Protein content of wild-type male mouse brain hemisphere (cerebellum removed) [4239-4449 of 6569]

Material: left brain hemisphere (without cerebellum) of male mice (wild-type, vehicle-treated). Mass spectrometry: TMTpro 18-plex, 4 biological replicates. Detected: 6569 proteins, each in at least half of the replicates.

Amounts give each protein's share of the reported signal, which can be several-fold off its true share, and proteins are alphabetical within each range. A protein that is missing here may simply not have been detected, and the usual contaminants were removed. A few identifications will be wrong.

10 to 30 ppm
2310061I04Rik [B8JJ66]; 5730455P16Rik [Q9CYI0]; Abca7 [Q91V24]; Abcc3 [B2RX12]; Ablim3 [Q69ZX8]; Abracl [Q4KML4]; Abtb3 [Q6GQW0]; Acbd7 [Q9D258]; Acot2 [Q9QYR9]; Acox3 [Q9EPL9]; Acsl5 [Q8JZR0]; Acvr1b [Q61271]; Adarb1 [Q91ZS8]; Adgrb2 [Q8CGM1]; Adpgk [Q8VDL4]; Agps [Q8C0I1]; Aimp2 [Q8R010]; Aktip [Q64362]; Ankle2 [Q6P1H6]; Arhgef17 [Q80U35]; Arih2 [Q9Z1K6]; Arl5a/Arl5b [Q80ZU0]; Bag1 [Q60739]; Borcs5 [Q9D920]; Casp3 [P70677]; Ccdc50 [Q810U5].
Ccdc85a [Q5SP85]; Ccdc9 [Q8VC31]; Ccm2 [Q8K2Y9]; Cd81 [P35762]; Cd99 [Q8VCN6]; Cfap298 [Q8BL95]; Chchd2 [Q9D1L0]; Chd5 [A2A8L1]; Chmp6 [P0C0A3]; Cmip [Q9D486]; Col12a1 [Q60847]; Commd2 [Q8BXC6]; Commd3 [Q63829]; Cox15 [Q8BJ03]; Cox7a2 [P48771]; Cpsf2 [O35218]; Csnk1e [Q9JMK2]; Custos [Q3UY34]; Dido1 [Q8C9B9]; Dnajc10 [Q9DC23]; Dnajc27 [Q8CFP6]; Dtx3 [Q80V91]; Egfr [Q01279]; Elac1 [Q8VEB6]; Epg5 [Q80TA9]; Fam185a [Q7TPD2].
Fam210b [Q9D8B6]; Fam217b [A2AJW5]; Fam3c [Q91VU0]; Fbxo21 [Q8VDH1]; Fen1 [P39749]; Ferry3 [Q91YN0]; Flrt2 [Q8BLU0]; Frmpd3 [A0A140LIW3]; Fxn [O35943]; Fyttd1 [Q91Z49]; Gabrd [P22933]; Gdpgp1 [Q3TLS3]; Golim4 [Q8BXA1]; Golph3l [Q8R088]; Gorasp1 [Q91X51]; Hars2 [Q99KK9]; Hdhd3 [Q9CYW4]; Hecw1 [Q8K4P8]; Hivep2 [Q3UHF7]; Hook1 [Q8BIL5]; Ighg/Ighg2a [P01864]; Ikbkg [O88522]; Inpp5k [Q8C5L6]; Iqcb1 [Q8BP00]; Jakmip2 [D3YXK0]; Jmy [Q9QXM1].
Kdm1a [Q6ZQ88]; Lpcat1 [Q3TFD2]; Lrfn3 [Q8BLY3]; Lsm4 [Q9QXA5]; Lyrm9 [Q3UN90]; Map1lc3b [Q9CQV6]; Mars2 [Q499X9]; Mcat [Q8R3F5]; Mettl26 [Q9DCS2]; Mfn1 [Q811U4]; Miga2 [Q8BK03]; Mrpl20 [Q9CQL4]; Mrpl24 [Q9CQ06]; Mrpl27 [Q99N92]; Mrpl30 [Q9D7N6]; Mrpl46 [Q9EQI8]; Mrpl58 [Q8R035]; Mrps25 [Q9D125]; Mta3 [Q924K8]; Mtif2 [Q91YJ5]; Mtmr12 [Q80TA6]; Mtmr6 [Q8VE11]; Mvk [Q9R008]; N4bp1 [Q6A037]; Naa30 [Q8CES0]; Ndufaf5 [A2APY7].
Nhp2 [Q9CRB2]; Niban2 [Q8R1F1]; Nlrx1 [Q3TL44]; Nrbp1 [Q99J45]; Nudcd2 [Q9CQ48]; Nudt2 [P56380]; Nup50 [Q9JIH2]; Nup85 [Q8R480]; Nxf1 [Q99JX7]; Nyap1 [Q6PFX7]; Ogfod1 [Q3U0K8]; Os9 [Q8K2C7]; Oxa1l [Q8BGA9]; Overexpressed in colon carcinoma 1 protein homolog (P0C913); Pde1c [A0A5F8MPG4]; Pds5a [Q6A026]; Pelo [Q80X73]; Phax [Q9JJT9]; Pik3cb [Q8BTI9]; Plgrkt [Q9D3P8]; Plpp6 [Q9D4F2]; Poll [Q9QXE2]; Polr2c [P97760]; Ppm1l [Q8BHN0]; Prp4k [Q61136]; Prrc1 [Q3UPH1].
Prrt1 [O35449]; Psmf1 [Q8BHL8]; Psmg1 [Q9JK23]; Ptprr [Q62132]; Pts [Q9R1Z7]; UPF0729 protein C18orf32 homolog (Q91WE4); Ashwin (Q922M7); QNG1 [G3X8U3]; Rabl3 [Q9D4V7]; Rap1a [P62835]; Rftn1 [Q6A0D4]; Rgs8 [Q8BXT1]; Ripor1 [Q68FE6]; Rnf126 [Q91YL2]; Rnf13 [O54965]; Rnf181 [Q9CY62]; Rps29 [P62274]; Rtn4r [Q99PI8]; Rufy1 [Q8BIJ7]; Rwdd4 [Q9CPR1]; Samhd1 [Q60710]; Scly [Q9JLI6]; Scpep1 [Q920A5]; Sec23b [Q9D662]; Selenom [Q8VHC3]; Selenow [P63300].
Serpina1d [Q00897]; Serpini1 [O35684]; Shf [F7AIV2]; Slc25a14 [Q9Z2B2]; Slc27a2 [O35488]; Slc35g2 [D3YVE8]; Slc39a7 [Q31125]; Smad4 [P97471]; Smarcd1 [Q61466]; Smchd1 [Q6P5D8]; Smg9 [Q9DB90]; Sncb [Q91ZZ3]; Snx32 [Q80ZJ7]; Sowahc [Q8C0J6]; Sptbn5 [A0A571BF02]; Stau2 [Q8CJ67]; Stk3 [Q9JI10]; Stmn3 [O70166]; Strip2 [Q8C9H6]; Stx18 [Q8VDS8]; Stx2 [Q00262]; Sympk [Q80X82]; Tab1 [Q8CF89]; Taok3 [Q8BYC6]; Tbl2 [Q9R099]; Tceal6 [Q9DB24].
Timm17b [Q9Z0V7]; Tma7 [Q8K003]; Tmco1 [Q921L3]; Tmem119 [Q8R138]; Tmem178b [A0A5F8MQ13]; Tmem181a [Q3U3W2]; Tmem201 [A2A8U2]; Tmem256 [Q5F285]; Tmem9 [Q9CR23]; Tnfrsf21 [Q9EPU5]; Tns3 [Q5SSZ5]; Traf3ip1 [Q149C2]; Trim33 [Q99PP7]; Ttc3 [O88196]; Tusc2 [Q9WVF8]; Txndc9 [Q9CQ79]; Ubap1 [Q8BH48]; Ube2g1 [P62254]; Ube2q1 [Q7TSS2]; Ubqln4 [Q99NB8]; Unc5a [Q8K1S4]; Usp32 [F8VPZ3]; Vps26c [O35075]; Vstm2l [Q6PDS0]; Wdr45 [Q91VM3]; Xpnpep3 [B7ZMP1].
Yif1b [Q9CX30]; Zmynd8 [Q3UH28]; Znrd2 [P56873].